# Mus musculus Serpina5 Plasma serine protease inhibitor

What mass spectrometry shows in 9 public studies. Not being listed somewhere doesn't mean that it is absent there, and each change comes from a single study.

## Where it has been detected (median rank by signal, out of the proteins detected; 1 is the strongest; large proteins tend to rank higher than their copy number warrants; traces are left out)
- testis; no. 2700 of 5500 (6 studies, 1000 to 5200)
- CGR8 cells; no. 3200 of 6000 (1 study)

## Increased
- kidney of C57BL/6J mice | 4 weeks vs 1 week of age | quantified only in 4 weeks (n=10)
- liver of C57BL/6J mice | 4 weeks vs 1 week of age | quantified only in 4 weeks (n=10)
- sorted male germ cells from mouse testis | round spermatids vs late diplotene spermatocytes | 2.1-fold (n=3)
- sorted male germ cells from mouse testis | zygotene vs leptotene spermatocytes | quantified only in Zygotene (n=3)
- sorted male germ cells from mouse testis | early pachytene vs zygotene spermatocytes | 2.8-fold (n=3)
- spleen of C57BL/6J mice | 4 weeks vs 1 week of age | quantified only in 4 weeks (n=10)
- spleen of C57BL/6J mice | 8 weeks vs 4 weeks of age | 1.9-fold (n=10)

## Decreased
- sorted male germ cells from mouse testis | early diplotene vs late pachytene spermatocytes | 3.2-fold (n=3)
- testes of adult mice | Mov10l1 conditional knockout vs littermate control | 2-fold (n=5)